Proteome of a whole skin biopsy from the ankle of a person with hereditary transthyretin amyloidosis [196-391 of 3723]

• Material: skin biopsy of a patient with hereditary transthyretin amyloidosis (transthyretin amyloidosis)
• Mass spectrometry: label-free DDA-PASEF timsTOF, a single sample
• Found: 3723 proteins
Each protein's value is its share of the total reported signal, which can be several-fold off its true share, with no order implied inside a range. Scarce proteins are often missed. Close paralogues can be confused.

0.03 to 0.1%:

| gene | accession |
| --- | --- |
| A1BG | P04217 |
| A2ML1 | A8K2U0 |
| ACAT1 | P24752 |
| ACO1 | P21399 |
| ACO2 | Q99798 |
| ACSL1 | P33121 |
| ACTG1 | P63261 |
| ACTN1 | P12814 |
| ACTR3 | P61158 |
| ADH5 | P11766 |
| AIFM1 | O95831 |
| AKR1C1 | Q04828 |
| ALDH3A2 | P51648 |
| ALDH7A1 | P49419 |
| ALDH9A1 | P49189 |
| AMBP | P02760 |
| ANPEP | P15144 |
| ANXA4 | P09525 |
| ARG1 | P05089 |
| ARHGDIA | P52565 |
| ATP1A1 | P05023 |
| B4E1Z4 | B4E1Z4 |
| BANF1 | O75531 |
| BLMH | Q13867 |
| BLVRB | P30043 |
| C9 | P02748 |
| CA1 | P00915 |
| CAND1 | Q86VP6 |
| CANX | P27824 |
| CAP1 | Q01518 |
| CAPG | P40121 |
| CAPN1 | P07384 |
| CAPZA1 | P52907 |
| CAST | P20810 |
| CAT | P04040 |
| CAV1 | Q03135 |
| CCT2 | P78371 |
| CCT3 | P49368 |
| CD109 | Q6YHK3 |
| CD36 | P16671 |
| CD81 | P60033 |
| CDSN | Q15517 |
| CES1 | P23141 |
| CFD | P00746 |
| CLEC3B | P05452 |
| CLU | P10909 |
| COL18A1 | P39060 |
| COL4A1 | P02462 |
| COL5A1 | P20908 |
| COL5A2 | P05997 |
| CPA3 | P15088 |
| CPNE3 | O75131 |
| CRIP2 | P52943 |
| CRYBG1 | Q9Y4K1 |
| CSRP1 | P21291 |
| CTNNA1 | P35221 |
| CTSD | P07339 |
| CTSG | P08311 |
| DBI | P07108 |
| DMKN | Q6E0U4 |
| DPYSL3 | Q14195 |
| DST | Q03001 |
| DSTN | P60981 |
| ECHS1 | P30084 |
| EEF1G | P26641 |
| EIF4A1 | P60842 |
| EMILIN2 | Q9BXX0 |
| EPHX1 | P07099 |
| ESD | P10768 |
| ESYT1 | Q9BSJ8 |
| EZR | P15311 |
| F2 | P00734 |
| FABP5 | Q01469 |
| FHL1 | Q13642 |
| FMOD | Q06828 |
| FSCN1 | Q16658 |
| GLUD1 | P00367 |
| GNAI2 | P04899 |
| GNB1 | P62873 |
| GPI | P06744 |
| H1-3 | P16402 |
| H2AZ1 | P0C0S5 |
| HADHB | P55084 |
| HNRNPA1 | P09651 |
| HNRNPM | P52272 |
| HNRNPU | Q00839 |
| HRG | P04196 |
| HSD17B10 | Q99714 |
| HSP90AB1 | P08238 |
| HSP90B1 | P14625 |
| HSPA5 | P11021 |
| HSPD1 | P10809 |
| IDH1 | O75874 |
| IDH2 | P48735 |
| IGHG3 | P01860 |
| IGHM | P01871 |
| ITGB1 | P05556 |
| ITGB4 | P16144 |
| ITIH1 | P19827 |
| ITIH2 | P19823 |
| ITIH4 | Q14624 |
| KNG1 | P01042 |
| KPRP | Q5T749 |
| KRT16 | P08779 |
| KRT6B | P04259 |
| KRT77 | Q7Z794 |
| KRT78 | Q8N1N4 |
| KRT9 | P35527 |
| LAMA4 | Q16363 |
| LAMC1 | P11047 |
| LCP1 | P13796 |
| LDHB | P07195 |
| LGALS3 | P17931 |
| LRP1 | Q07954 |
| MACF1 | Q9UPN3 |
| MAP4 | P27816 |
| MDH1 | P40925 |
| MIF | P14174 |
| MSN | P26038 |
| MTHFD1 | P11586 |
| MYH10 | P35580 |
| MYH14 | Q7Z406 |
| MYL12B | O14950 |
| MYL6 | P60660 |
| NCL | P19338 |
| NDRG1 | Q92597 |
| NID1 | P14543 |
| NME2 | P22392 |
| NUMA1 | Q14980 |
| OGDH | Q02218 |
| OLFML1 | Q6UWY5 |
| OLFML3 | Q9NRN5 |
| ORM2 | P19652 |
| PA2G4 | Q9UQ80 |
| PARK7 | Q99497 |
| PCBP1 | Q15365 |
| PDCD6IP | Q8WUM4 |
| PHGDH | O43175 |
| PLG | P00747 |
| PLIN3 | O60664 |
| PLIN4 | A0A0J9YXN7 |
| POF1B | Q8WVV4 |
| PPA1 | Q15181 |
| PPP1CB | P62140 |
| PPP2R1A | P30153 |
| PRKDC | P78527 |
| PTBP1 | P26599 |
| PYGB | P11216 |
| RAB7A | P51149 |
| RACK1 | P63244 |
| RDX | P35241 |
| RHOA | P61586 |
| RPL4 | P36578 |
| RPLP0 | P05388 |
| RPLP1 | P05386 |
| RPS12 | P25398 |
| RPS8 | P62241 |
| RPSA | P08865 |
| RTN4 | Q9NQC3 |
| S100A10 | P60903 |
| S100A11 | P31949 |
| SELENBP1 | Q13228 |
| SEPTIN2 | Q15019 |
| SERPINC1 | P01008 |
| SOD1 | P00441 |
| SRRM2 | Q9UQ35 |
| SYNCRIP | O60506 |
| TMEM43 | Q9BTV4 |
| TNC | P24821 |
| TNKS1BP1 | Q9C0C2 |
| TNS1 | Q9HBL0 |
| TXN | P10599 |
| USP5 | P45974 |
| VDAC1 | P21796 |
| VDAC2 | P45880 |
| WDR1 | O75083 |
| XRCC5 | P13010 |
| XRCC6 | P12956 |
| YWHAG | P61981 |
| YWHAQ | P27348 |

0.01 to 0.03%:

| gene | protein id |
| --- | --- |
| ABI3BP | Q7Z7G0 |
| CAPN2 | P17655 |
| CDC42 | P60953 |
| CFHR5 | Q9BXR6 |
| CNN1 | P51911 |
| EIF5A | P63241 |
| H1-0 | P07305 |
| HNRNPC | P07910 |
| LTA4H | P09960 |
| MACROH2A1 | O75367 |
| MYOF | Q9NZM1 |
| NUP153 | P49790 |
| PSME1 | Q06323 |
| SERPINA3 | P01011 |
| SERPINH1 | P50454 |
| TUFM | P49411 |